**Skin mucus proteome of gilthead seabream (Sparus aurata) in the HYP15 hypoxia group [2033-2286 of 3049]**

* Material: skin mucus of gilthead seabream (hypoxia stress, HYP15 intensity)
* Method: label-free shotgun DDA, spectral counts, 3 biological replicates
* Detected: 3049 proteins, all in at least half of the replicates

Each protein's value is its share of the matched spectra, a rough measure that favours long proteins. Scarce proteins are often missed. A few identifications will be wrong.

2033. COBLL1, Cordon-bleu WH2 repeat protein like 1 | 64 ppm
2034. SZRD1, SUZ RNA-binding domain-containing | 64 ppm
2035. PTER, N-acetyltaurine hydrolase | 64 ppm
2036. gstk1, Glutathione S-transferase kappa | 64 ppm
2037. SLMAP, Sarcolemmal membrane-associated protein | 64 ppm
2038. LOC115579804, Small ribosomal subunit protein eS17 | 64 ppm
2039. gnb1a, Guanine nucleotide binding protein (G protein), beta polypeptide 1a | 64 ppm
2040. LOC115593154, Protein AMBP | 64 ppm
2041. rps29, Small ribosomal subunit protein uS14 | 64 ppm
2042. hp, Haptoglobin-like | 64 ppm
2043. wdr77, Methylosome protein WDR77 | 64 ppm
2044. rassf6, Ras association domain family member 6 | 64 ppm
2045. GET3, Guided entry of tail-anchored proteins factor 3, ATPase | 64 ppm
2046. A0A671UH22, Poly [ADP-ribose] polymerase | 64 ppm
2047. CSTF2, Cleavage stimulation factor, 3' pre-RNA, subunit 2 | 64 ppm
2048. TMF1, TATA element modulatory factor 1 | 64 ppm
2049. PARP2, Poly [ADP-ribose] polymerase | 64 ppm
2050. zgc:158403, Zgc:158403 | 64 ppm
2051. RNASEH2A, Ribonuclease | 64 ppm
2052. bcl10, BCL10 immune signaling adaptor | 64 ppm
2053. SF3B6, Splicing factor 3B subunit 6 | 64 ppm
2054. TXLNA, Taxilin alpha | 64 ppm
2055. UGGT2, UDP-glucose ceramide glucosyltransferase-like 1 | 64 ppm
2056. washc2c, WASH complex subunit 2-like | 64 ppm
2057. SCO1, Putative SCO1 protein | 64 ppm
2058. LOC115592262, Complement component 6, duplicate 2 | 64 ppm
2059. RRAS2, RAS related 2 | 64 ppm
2060. NBEAL2, Neurobeachin-like protein 2 | 64 ppm
2061. ADK, Adenosine kinase | 64 ppm
2062. HECTD3, HECT domain containing 3 | 64 ppm
2063. AMDHD2, N-acetylglucosamine-6-phosphate deacetylase | 64 ppm
2064. PDLIM2, PDZ and LIM domain protein 2 | 64 ppm
2065. PPP1R8, Nuclear inhibitor of protein phosphatase 1 | 64 ppm
2066. PRKAG1, 5'-AMP-activated protein kinase subunit gamma-1 | 64 ppm
2067. NDUFS1, NADH-ubiquinone oxidoreductase 75 kDa subunit, mitochondrial | 64 ppm
2068. SNF8, Vacuolar-sorting protein SNF8 | 64 ppm
2069. PDCD11, Protein RRP5 homolog | 64 ppm
2070. A0A671UJF9, NACHT domain-containing protein | 64 ppm
2071. CUL4B, Cullin-4B | 64 ppm
2072. ZC3H15, Zinc finger CCCH domain-containing protein 15 | 64 ppm
2073. OSBPL11, Oxysterol-binding protein | 64 ppm
2074. FAF1, Fas (TNFRSF6) associated factor 1 | 64 ppm
2075. EXOC3, Exocyst complex component 3 | 64 ppm
2076. BAG1, BAG family molecular chaperone regulator 1 | 64 ppm
2077. CRAT, Carnitine O-acetyltransferase | 64 ppm
2078. FECH, Ferrochelatase | 64 ppm
2079. PPP1R37, Protein phosphatase 1 regulatory subunit 37 | 64 ppm
2080. EIF4E3, Eukaryotic translation initiation factor 4E family member 3 | 64 ppm
2081. PHF5A, PHD finger protein 5A | 64 ppm
2082. Q68KR4, Ribosomal protein L5 | 64 ppm
2083. WTAP, Pre-mRNA-splicing regulator WTAP | 64 ppm
2084. NAGK, N-acetyl-D-glucosamine kinase | 64 ppm
2085. PDLIM4, PDZ and LIM domain protein 4 | 64 ppm
2086. NFIX, Nuclear factor 1 | 64 ppm
2087. FOXK1, Forkhead box K1 | 64 ppm
2088. WAS, WASP actin nucleation promoting factor | 64 ppm
2089. ECH1, Delta(3,5)-Delta(2,4)-dienoyl-CoA isomerase, mitochondrial | 64 ppm
2090. rnaseh2c, Ribonuclease H2, subunit C | 64 ppm
2091. prodhb, Proline dehydrogenase | 64 ppm
2092. KHSRP, KH-type splicing regulatory protein | 64 ppm
2093. ITSN1, Intersectin 1 | 64 ppm
2094. RPS10, Ribosomal protein S10 | 64 ppm
2095. PHPT1, 14 kDa phosphohistidine phosphatase | 64 ppm, found in 2 of 3
2096. A0A671VXW4, Cystatin LXN-type domain-containing protein | 64 ppm, found in 2 of 3
2097. TBC1D17, TBC1 domain family member 15 | 64 ppm
2098. ERO1A, ERO1-like protein alpha | 64 ppm
2099. ripk1l, Receptor (TNFRSF)-interacting serine-threonine kinase 1, like | 64 ppm
2100. LOC115584679, Specifically androgen-regulated gene protein-like | 64 ppm
2101. LOC115591227, Arachidonate 15-lipoxygenase type B | 64 ppm
2102. EIF2B3, Translation initiation factor eIF2B subunit gamma | 64 ppm
2103. UFL1, E3 UFM1-protein ligase 1 | 64 ppm
2104. COG1, Conserved oligomeric Golgi complex subunit 1 | 64 ppm
2105. LOC115575987, SUMO-conjugating enzyme UBC9-like | 64 ppm
2106. fam107b, Family with sequence similarity 107 member B | 64 ppm
2107. PPP1R12A, Protein phosphatase 1 regulatory subunit | 64 ppm
2108. BLTP3B, Bridge-like lipid transfer protein family member 3B | 64 ppm
2109. LUZP1, Leucine zipper protein 1 | 64 ppm
2110. LOC115578151, Uncharacterized LOC115578151 | 57 ppm, found in 2 of 3
2111. micall2b, Mical-like 2b | 57 ppm
2112. VDAC1, Non-selective voltage-gated ion channel VDAC1 | 57 ppm
2113. NNT, NAD(P) transhydrogenase, mitochondrial | 57 ppm, found in 2 of 3
2114. TOP2B, DNA topoisomerase 2 | 57 ppm
2115. LOC115573135, Nucleolin-like | 57 ppm
2116. LOC115573527, Serine peptidase inhibitor, Kunitz type 1 b | 57 ppm
2117. LOC115570135, Carbonic anhydrase | 57 ppm
2118. CHMP1A, Charged multivesicular body protein 1A | 57 ppm
2119. PPIE, Peptidyl-prolyl cis-trans isomerase E | 57 ppm
2120. CUL4A, Cullin-4A | 57 ppm
2121. HSPBP1, Hsp70-binding protein 1 | 57 ppm
2122. LOC115586894, Si:dkey-219c3.2 | 57 ppm
2123. ACTR10, Actin-related protein 10 | 57 ppm
2124. A0A671X3B5, AIG1-type G domain-containing protein | 57 ppm, found in 2 of 3
2125. clic2, Chloride intracellular channel protein | 57 ppm
2126. TP53BP1, TP53-binding protein 1 | 57 ppm
2127. LANCL1, Glutathione S-transferase LANCL1 | 57 ppm
2128. VPS26B, Vacuolar protein sorting 26 homolog B, like | 57 ppm
2129. POLD2, DNA polymerase delta subunit 2 | 57 ppm
2130. THOC2, THO complex subunit 2 | 57 ppm
2131. COG3, Conserved oligomeric Golgi complex subunit 3 | 57 ppm
2132. WDR48, WD repeat-containing protein 48 | 57 ppm
2133. LOC115583760, RNA binding motif, single stranded interacting protein 2a | 57 ppm
2134. ARID1A, AT-rich interaction domain 1A | 57 ppm
2135. PRCP, Lysosomal Pro-X carboxypeptidase | 57 ppm
2136. PUS7, Pseudouridylate synthase 7 homolog | 57 ppm
2137. ISY1, Pre-mRNA-splicing factor ISY1 homolog | 57 ppm
2138. HOOK1, Hook microtubule-tethering protein 1 | 57 ppm
2139. LOC115591110, small monomeric GTPase | 57 ppm
2140. CAPRIN1, Cell cycle associated protein 1b | 57 ppm
2141. MAP4K5, Mitogen-activated protein kinase kinase kinase kinase | 57 ppm
2142. MTMR9, Myotubularin-related protein 9 | 57 ppm
2143. CA6, Carbonic anhydrase 6 | 57 ppm
2144. si:ch211-286b5.5, Guanine nucleotide-binding protein subunit gamma | 57 ppm
2145. CLIC4, Chloride intracellular channel protein | 57 ppm
2146. LOC115577694, HLA class II histocompatibility antigen, DP alpha 1 chain-like | 57 ppm
2147. TPM1, Tropomyosin 1 | 57 ppm
2148. marcksl1b, MARCKS-like 1b | 57 ppm
2149. PIP4K2C, Phosphatidylinositol 5-phosphate 4-kinase type-2 gamma | 57 ppm
2150. UBE3A, Ubiquitin-protein ligase E3A | 57 ppm
2151. SMARCE1, SWI/SNF-related matrix-associated actin-dependent regulator of chromatin subfamily E member 1 | 57 ppm
2152. MAP4K4, non-specific serine/threonine protein kinase | 57 ppm
2153. CAMSAP3, Calmodulin regulated spectrin associated protein family member 3 | 57 ppm
2154. s100v2, S100/CaBP-9k-type calcium binding subdomain domain-containing protein | 57 ppm
2155. LOC115587839, Signal transducer and activator of transcription | 57 ppm
2156. aifm4, Apoptosis inducing factor mitochondria associated 4 | 57 ppm
2157. ACSBG2, Long-chain-fatty-acid--CoA ligase ACSBG2 | 57 ppm
2158. CDK5RAP3, CDK5 regulatory subunit associated protein 3 | 57 ppm
2159. SEC22B, SEC22 homolog B, vesicle trafficking protein b | 57 ppm
2160. LOC115596309, Cystatin-C-like | 57 ppm
2161. HSD17B12, 3-ketoacyl-CoA reductase | 57 ppm
2162. CNOT2, CCR4-NOT transcription complex subunit 2 | 57 ppm
2163. FTSJ3, pre-rRNA processing protein FTSJ3 | 57 ppm
2164. WDR5, WD repeat domain 5 | 57 ppm
2165. zgc:162396, Zgc:162396 | 57 ppm
2166. A0A671U4J9, Carboxylesterase type B domain-containing protein | 57 ppm
2167. Tim13, Mitochondrial import inner membrane translocase subunit | 57 ppm
2168. LARP4B, La ribonucleoprotein 4B | 57 ppm
2169. AIP, peptidylprolyl isomerase | 57 ppm
2170. TIPRL, TIP41-like protein | 57 ppm
2171. RAB11A, small monomeric GTPase | 57 ppm
2172. SYNE3, Spectrin repeat containing, nuclear envelope family member 3 | 57 ppm, found in 2 of 3
2173. LOC115578220, B30.2/SPRY domain-containing protein | 57 ppm, found in 2 of 3
2174. DECR2, Peroxisomal 2,4-dienoyl-CoA reductase [(3E)-enoyl-CoA-producing] | 57 ppm
2175. LOC115582476, Transcription factor BTF3 | 57 ppm
2176. UQCC2, Mitochondrial nucleoid factor 1 | 57 ppm
2177. A0A671WXX9, NACHT domain-containing protein | 57 ppm
2178. PRKCB, Protein kinase C | 57 ppm
2179. ZCCHC8, Zinc finger CCHC domain-containing protein 8 | 57 ppm
2180. gyg1a, glycogenin glucosyltransferase | 57 ppm
2181. DNAJB11, DnaJ homolog subfamily B member 11 | 57 ppm
2182. rab41, RAB41, member RAS oncogene family | 57 ppm
2183. mphosph6, M-phase phosphoprotein 6 | 57 ppm
2184. ARHGAP27, Rho GTPase activating protein 27 | 57 ppm
2185. SP1, Sp1 transcription factor | 57 ppm
2186. TPM4, Tropomyosin alpha-1 chain | 57 ppm
2187. RUFY1, RUN and FYVE domain containing 1 | 57 ppm
2188. SELENOF, Selenoprotein F | 57 ppm
2189. hpgd, 15-hydroxyprostaglandin dehydrogenase | 57 ppm
2190. FEN1, Flap endonuclease 1 | 57 ppm
2191. ZC3H13, Zinc finger CCCH-type containing 13 | 57 ppm
2192. MAPRE2, Microtubule-associated protein RP/EB family member 1 | 57 ppm
2193. im:7138535, Im:7138535 | 57 ppm
2194. C17orf75, Chromosome 17 open reading frame 75 | 57 ppm
2195. HID1, HID1 domain containing | 57 ppm
2196. MAP2K4, mitogen-activated protein kinase kinase | 57 ppm
2197. cry-dash, Cryptochrome DASH | 57 ppm
2198. tbce, Tubulin-specific chaperone E | 57 ppm
2199. TBC1D8B, TBC1 domain family member 8B | 57 ppm
2200. LOC115595801, Uncharacterized LOC115595801 | 57 ppm, found in 2 of 3
2201. CBP3, Mitochondrial ubiquinol-cytochrome-c reductase complex assembly factor 1 | 57 ppm
2202. SYNJ1, Synaptojanin-1 | 57 ppm
2203. CSDE1, Cold shock domain-containing protein E1 | 57 ppm
2204. TBC1D1, TBC1 domain family member 1 | 57 ppm
2205. rhogd, Rho-related GTP-binding protein RhoG | 57 ppm
2206. A0A671UQ48, AIG1-type G domain-containing protein | 57 ppm
2207. DTD1, D-aminoacyl-tRNA deacylase | 57 ppm
2208. DYNC1LI1, Dynein light intermediate chain | 57 ppm
2209. SNX3, Sorting nexin 3 | 57 ppm
2210. si:ch211-200p22.4, Phosphatidylinositol-binding clathrin assembly protein | 57 ppm
2211. LOC115597422, NK-lysin | 57 ppm
2212. ATG16L1, APG16-like 1 | 57 ppm
2213. psmf1, Proteasome inhibitor PI31 subunit | 57 ppm
2214. UPF2, Regulator of nonsense transcripts 2 | 57 ppm
2215. A0A2R2UL18, Apolipoprotein C-I | 57 ppm
2216. ACBD3, Golgi resident protein GCP60 | 57 ppm
2217. CPSF2, Cleavage and polyadenylation specificity factor subunit 2 | 57 ppm
2218. ube2m, NEDD8-conjugating enzyme UBC12 | 57 ppm
2219. ccdc12, Coiled-coil domain containing 12 | 57 ppm
2220. INTS1, Integrator complex subunit 1 | 57 ppm
2221. WDR12, Ribosome biogenesis protein WDR12 | 57 ppm
2222. CMAS, N-acylneuraminate cytidylyltransferase | 57 ppm, found in 2 of 3
2223. LOC115589571, GTPase IMAP family member 7-like | 57 ppm, found in 2 of 3
2224. cars2, Probable cysteine--tRNA ligase, mitochondrial | 57 ppm, found in 2 of 3
2225. ubxn1, UBX domain protein 1 | 57 ppm
2226. SH3GLB1, Endophilin-B1 | 57 ppm
2227. tacc2, Transforming acidic coiled-coil-containing protein C-terminal domain-containing protein | 57 ppm
2228. MADD, MAP kinase-activating death domain protein | 57 ppm
2229. MRE11, Double-strand break repair protein | 56 ppm, found in 2 of 3
2230. NRBP2, Nuclear receptor-binding protein 2 | 56 ppm
2231. CTNNBL1, Catenin, beta like 1 | 56 ppm
2232. dok1a, Docking protein 1-like | 56 ppm
2233. LOC115592679, Uncharacterized LOC115592679 | 56 ppm
2234. A0A671TF04, Ig-like domain-containing protein | 56 ppm
2235. FDXR, NADPH:adrenodoxin oxidoreductase, mitochondrial | 56 ppm
2236. GDI1, Rab GDP dissociation inhibitor | 50 ppm, found in 2 of 3
2237. LOC115569121, Alpha-2-macroglobulin-like | 50 ppm, found in 2 of 3
2238. LUM, Lumican | 50 ppm, found in 2 of 3
2239. TGM2, Protein-glutamine gamma-glutamyltransferase 2 | 50 ppm, found in 2 of 3
2240. EXOC5, Exocyst complex component 5 | 50 ppm
2241. ATP5J2, ATP synthase subunit f | 50 ppm, found in 2 of 3
2242. pyroxd2, Pyridine nucleotide-disulfide oxidoreductase domain-containing protein 2 | 50 ppm, found in 2 of 3
2243. tapbpl, TAP binding protein like | 50 ppm
2244. NAXE, NAD(P)H-hydrate epimerase | 50 ppm
2245. A0A671W178, Uncharacterized protein | 50 ppm
2246. SNRPB, Small nuclear ribonucleoprotein-associated protein | 50 ppm
2247. LRRFIP2, Leucine-rich repeat flightless-interacting protein 2 | 50 ppm
2248. LOC115592823, PH and SEC7 domain-containing protein 3-like | 50 ppm
2249. TSC2, Tuberin | 50 ppm
2250. A0A671XVL1, Aspartyl beta-hydroxylase/Triadin domain-containing protein | 50 ppm
2251. A0A671TM50, Uncharacterized protein | 50 ppm
2252. TPD52L1, Tpd52 like 1 | 50 ppm
2253. c7a, Complement component C7 | 50 ppm
2254. stat5a, Signal transducer and activator of transcription | 50 ppm
2255. OPHN1, Oligophrenin 1 | 50 ppm
2256. RHOG, Rho-related GTP-binding protein RhoG | 50 ppm
2257. SPAG1, Sperm associated antigen 1 | 50 ppm
2258. GRIPAP1, GRIP1 associated protein 1 | 50 ppm, found in 2 of 3
2259. ASAH1, Acid ceramidase | 50 ppm
2260. LOC115577097, small monomeric GTPase | 50 ppm
2261. NUP85, Nuclear pore complex protein Nup85 | 50 ppm
2262. pbrm1l, Protein polybromo-1 | 50 ppm
2263. EIF4A2, RNA helicase | 50 ppm
2264. zgc:100829, Zgc:100829 | 50 ppm
2265. NOP2, NOP2 nucleolar protein homolog (yeast) | 50 ppm
2266. pdap1a, Pdgfa associated protein 1a | 50 ppm
2267. napsa, Cathepsin D-like | 50 ppm
2268. MINPP1, Multiple inositol polyphosphate phosphatase 1 | 50 ppm
2269. UBFD1, Ubiquitin family domain containing 1 | 50 ppm
2270. A0A671TKG3, Ig-like domain-containing protein | 50 ppm
2271. EPB41L2, Erythrocyte membrane protein band 4.1 like 2 | 50 ppm
2272. yes1, Tyrosine-protein kinase | 50 ppm
2273. KPNA2, Importin subunit alpha | 50 ppm
2274. MCM2, DNA replication licensing factor MCM2 | 50 ppm
2275. LHPP, Phospholysine phosphohistidine inorganic pyrophosphate phosphatase | 50 ppm
2276. wipf1b, WH2 domain-containing protein | 50 ppm
2277. STIM1, Stromal interaction molecule 1a | 50 ppm
2278. COQ9, Ubiquinone biosynthesis protein | 50 ppm
2279. ddx61, RNA helicase | 50 ppm, found in 2 of 3
2280. GRHPR, Glyoxylate reductase/hydroxypyruvate reductase | 50 ppm, found in 2 of 3
2281. DHX38, Pre-mRNA-splicing factor ATP-dependent RNA helicase PRP16 | 50 ppm
2282. DAPK2, non-specific serine/threonine protein kinase | 50 ppm
2283. LOC115589545, Tripartite motif-containing protein 16-like | 50 ppm
2284. serbp1b, SERPINE1 mRNA binding protein 1b | 50 ppm
2285. znf839, Zinc finger protein 839 | 50 ppm
2286. srpk1a, non-specific serine/threonine protein kinase | 50 ppm